**Staphylococcus aureus pstB – Phosphate import ATP-binding protein PstB**

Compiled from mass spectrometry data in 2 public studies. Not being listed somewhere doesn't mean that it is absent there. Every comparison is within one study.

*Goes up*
- Staphylococcus aureus USA300 Lac (JE2) cells; 6 µM L15 (5 h) vs DMSO: 43× (n=4)

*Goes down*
- Staphylococcus aureus USA300 JE2 strains grown in Mueller-Hinton broth; monensin-resistant mutant 1 vs susceptible parent strain: 1.3× (n=2)
- Staphylococcus aureus USA300 JE2 strains grown in Mueller-Hinton broth; monensin-resistant mutant 2 vs susceptible parent strain: 2.2× (n=2)
- Staphylococcus aureus USA300 JE2 strains grown in Mueller-Hinton broth; monensin-resistant mutant 3 vs susceptible parent strain: 1.3× (n=2)
- Staphylococcus aureus USA300 JE2 strains grown in Mueller-Hinton broth; monensin-resistant mutant 4 vs susceptible parent strain: 1.6× (n=2)